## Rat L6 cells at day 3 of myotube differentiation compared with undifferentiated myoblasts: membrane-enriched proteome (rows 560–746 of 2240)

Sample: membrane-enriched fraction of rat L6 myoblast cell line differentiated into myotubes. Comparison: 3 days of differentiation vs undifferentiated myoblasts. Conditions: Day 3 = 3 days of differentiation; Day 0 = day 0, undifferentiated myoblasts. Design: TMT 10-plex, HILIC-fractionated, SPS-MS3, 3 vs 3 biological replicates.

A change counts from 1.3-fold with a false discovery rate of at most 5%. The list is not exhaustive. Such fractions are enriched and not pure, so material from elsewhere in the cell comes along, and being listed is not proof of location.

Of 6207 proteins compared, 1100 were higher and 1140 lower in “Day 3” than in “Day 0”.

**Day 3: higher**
  Trim72; 1.7-fold, 3/3 agree
  Epdr1; 1.7-fold, 3/3 agree
  Lman2l; 1.7-fold, 3/3 agree
  Dnajc28; 1.7-fold, 3/3 agree
  Mustn1; 1.7-fold, 3/3 agree
  Chchd4; 1.7-fold, 3/3 agree
  Mtx3; 1.7-fold, 3/3 agree
  Olfml2a; 1.7-fold, 3/3 agree
  Chrnd; 1.7-fold, 3/3 agree
  Bckdha; 1.7-fold, 3/3 agree
  Gan; 1.7-fold, 3/3 agree
  Ctnnbl1; 1.7-fold, 3/3 agree
  Gabbr1; 1.7-fold, 3/3 agree
  Zfp330; 1.7-fold, 3/3 agree
  Dctn5; 1.7-fold, 3/3 agree
  Tmem182; 1.7-fold, 3/3 agree
  Ckmt2; 1.7-fold, 3/3 agree
  Pdha1l1; 1.7-fold, 3/3 agree
  Acads; 1.7-fold, 3/3 agree
  Psmd10; 1.7-fold, 3/3 agree
  Rmnd1; 1.7-fold, 2/2 agree
  Pgm3; 1.7-fold, 3/3 agree
  Emg1; 1.7-fold, 3/3 agree
  Siae; 1.7-fold, 3/3 agree
  Dctn6; 1.7-fold, 3/3 agree
  Hagh; 1.7-fold, 3/3 agree
  Hnrnph1; 1.7-fold, 3/3 agree
  Pxn; 1.7-fold, 3/3 agree
  Arhgef18; 1.7-fold, 3/3 agree
  Ccdc6; 1.7-fold, 3/3 agree
  Psmd2; 1.7-fold, 3/3 agree
  Mios; 1.7-fold, 2/2 agree
  Fam206a; 1.7-fold, 2/2 agree
  Sp1; 1.7-fold, 3/3 agree
  Asap2; 1.7-fold, 3/3 agree
  Taf15; 1.7-fold, 3/3 agree
  Plbd2; 1.7-fold, 3/3 agree
  Pdlim4; 1.7-fold, 3/3 agree
  Hexa; 1.7-fold, 3/3 agree
  Rabep2; 1.7-fold, 3/3 agree
  Npc1; 1.7-fold, 3/3 agree
  Blvrb; 1.7-fold, 3/3 agree
  Fhl2; 1.7-fold, 3/3 agree
  Neu1; 1.7-fold, 3/3 agree
  Ppfia4; 1.7-fold, 3/3 agree
  Skic8; 1.7-fold, 3/3 agree
  Hnrnpf; 1.7-fold, 3/3 agree
  Cryab; 1.7-fold, 3/3 agree
  Gpi; 1.7-fold, 3/3 agree
  Gmpr2; 1.7-fold, 2/2 agree
  Dnajb5; 1.7-fold, 3/3 agree
  Bcat2; 1.7-fold, 3/3 agree
  Eif2b3; 1.7-fold, 3/3 agree
  Fam136a; 1.7-fold, 2/2 agree
  Plekho2; 1.7-fold, 3/3 agree
  Ubtf; 1.7-fold, 3/3 agree
  Gba; 1.7-fold, 3/3 agree
  Pcolce; 1.7-fold, 3/3 agree
  Fem1a; 1.7-fold, 3/3 agree
  Akr1b1; 1.7-fold, 3/3 agree
  Etfa; 1.7-fold, 3/3 agree
  Eps15l1; 1.7-fold, 3/3 agree
  Rnh1; 1.7-fold, 3/3 agree
  Abr; 1.7-fold, 3/3 agree
  Arpc5l; 1.7-fold, 3/3 agree
  Usp28; 1.7-fold, 3/3 agree
  Asrgl1; 1.7-fold, 3/3 agree
  Mff; 1.7-fold, 3/3 agree
  Strn3; 1.7-fold, 3/3 agree
  N4bp3; 1.7-fold, 3/3 agree
  Atp5mg; 1.7-fold, 3/3 agree
  Armc6; 1.7-fold, 3/3 agree
  Otulin; 1.7-fold, 3/3 agree
  Prkar1a; 1.7-fold, 3/3 agree
  Ncbp2; 1.7-fold, 3/3 agree
  Eef1g; 1.7-fold, 3/3 agree
  Nfkb1; 1.7-fold, 3/3 agree
  Srrt; 1.6-fold, 3/3 agree
  Nid2; 1.6-fold, 3/3 agree
  Csk; 1.6-fold, 3/3 agree
  Eml2; 1.6-fold, 3/3 agree
  Senp8; 1.6-fold, 2/2 agree
  Commd8; 1.6-fold, 3/3 agree
  Tsta3; 1.6-fold, 3/3 agree
  Ccm2; 1.6-fold, 3/3 agree
  Rbbp5; 1.6-fold, 3/3 agree
  Srp19; 1.6-fold, 3/3 agree
  Arpc4; 1.6-fold, 3/3 agree
  Ptges3; 1.6-fold, 3/3 agree
  Rab3a; 1.6-fold, 3/3 agree
  Cbr3; 1.6-fold, 3/3 agree
  Aga; 1.6-fold, 3/3 agree
  Carhsp1; 1.6-fold, 3/3 agree
  Wdr37; 1.6-fold, 3/3 agree

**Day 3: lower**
  Atp11c; 1.8-fold, 3/3 agree
  Sema3a; 1.8-fold, 3/3 agree
  Ror1; 1.8-fold, 3/3 agree
  Sp140; 1.8-fold, 3/3 agree
  RGD1566359; 1.8-fold, 3/3 agree
  Slc35a1; 1.8-fold, 3/3 agree
  Utp23; 1.8-fold, 3/3 agree
  Prnp; 1.8-fold, 3/3 agree
  Lrrc8d; 1.8-fold, 3/3 agree
  Pcna; 1.8-fold, 3/3 agree
  Igf2r; 1.8-fold, 3/3 agree
  Srebf1; 1.8-fold, 3/3 agree
  Kif14; 1.8-fold, 3/3 agree
  Rangap1; 1.8-fold, 3/3 agree
  Creb3l1; 1.8-fold, 3/3 agree
  Tmem17; 1.8-fold, 3/3 agree
  Hmga2; 1.8-fold, 3/3 agree
  B4galt3; 1.8-fold, 2/2 agree
  Ptprd; 1.8-fold, 3/3 agree
  Tspan9; 1.8-fold, 3/3 agree
  Rhoj; 1.8-fold, 2/2 agree
  Mdc1; 1.8-fold, 3/3 agree
  Pld1; 1.8-fold, 3/3 agree
  Nradd; 1.8-fold, 3/3 agree
  Galnt2; 1.8-fold, 3/3 agree
  Crot; 1.8-fold, 2/2 agree
  Myo5a; 1.8-fold, 3/3 agree
  Tnfrsf26; 1.8-fold, 3/3 agree
  Myof; 1.8-fold, 3/3 agree
  LOC100359600; 1.8-fold, 3/3 agree
  Pld2; 1.8-fold, 3/3 agree
  H2afy2; 1.8-fold, 3/3 agree
  Fth1; 1.8-fold, 3/3 agree
  Ankh; 1.8-fold, 3/3 agree
  Lrrc8b; 1.8-fold, 3/3 agree
  Aqp1; 1.8-fold, 3/3 agree
  Cdk13; 1.8-fold, 3/3 agree
  Tm9sf2; 1.8-fold, 3/3 agree
  Unc5b; 1.8-fold, 3/3 agree
  Sec63; 1.8-fold, 3/3 agree
  Mospd3; 1.8-fold, 3/3 agree
  Ptpra; 1.8-fold, 3/3 agree
  Hmgcr; 1.8-fold, 3/3 agree
  Glt8d1; 1.8-fold, 3/3 agree
  Atp8b2; 1.8-fold, 3/3 agree
  Phactr4; 1.8-fold, 3/3 agree
  Tspan5; 1.8-fold, 3/3 agree
  Llph; 1.8-fold, 3/3 agree
  Dact3; 1.8-fold, 3/3 agree
  Slc39a10; 1.8-fold, 3/3 agree
  Epb41l2; 1.8-fold, 3/3 agree
  Anln; 1.8-fold, 3/3 agree
  Sec62; 1.8-fold, 3/3 agree
  Zdhhc6; 1.8-fold, 3/3 agree
  Smpdl3b; 1.8-fold, 3/3 agree
  Fut8; 1.8-fold, 3/3 agree
  Lrp1; 1.8-fold, 3/3 agree
  Cdkal1; 1.8-fold, 3/3 agree
  Slc30a7; 1.8-fold, 3/3 agree
  Axl; 1.8-fold, 3/3 agree
  Bri3bp; 1.8-fold, 3/3 agree
  Slc25a17; 1.8-fold, 3/3 agree
  Ebna1bp2; 1.8-fold, 3/3 agree
  Sfxn2; 1.8-fold, 3/3 agree
  Gpx8; 1.8-fold, 3/3 agree
  Mks1; 1.8-fold, 3/3 agree
  Zc3h3; 1.8-fold, 3/3 agree
  Adam10; 1.8-fold, 3/3 agree
  Nipsnap3b; 1.8-fold, 3/3 agree
  B3galt6; 1.8-fold, 3/3 agree
  Dpm1; 1.8-fold, 3/3 agree
  RGD1309104; 1.8-fold, 3/3 agree
  Cmtm6; 1.8-fold, 2/2 agree
  Sulf2; 1.8-fold, 3/3 agree
  Flna; 1.8-fold, 3/3 agree
  Plod2; 1.8-fold, 3/3 agree
  Rps9; 1.8-fold, 3/3 agree
  Fam20b; 1.8-fold, 3/3 agree
  Tmem194; 1.8-fold, 3/3 agree
  Itga3; 1.8-fold, 3/3 agree
  Sdf4; 1.8-fold, 3/3 agree
  Ccdc167; 1.8-fold, 3/3 agree
  Large; 1.8-fold, 3/3 agree
  Tkt; 1.8-fold, 3/3 agree
  Ifitm2; 1.8-fold, 3/3 agree
  Rnf26; 1.7-fold, 3/3 agree
  Fam114a1; 1.7-fold, 3/3 agree
  Tpst1; 1.7-fold, 3/3 agree
  Tmem5; 1.7-fold, 3/3 agree
  Ephb3; 1.7-fold, 3/3 agree
  Endod1; 1.7-fold, 3/3 agree
  Nop16; 1.7-fold, 3/3 agree
  Rpl19; 1.7-fold, 3/3 agree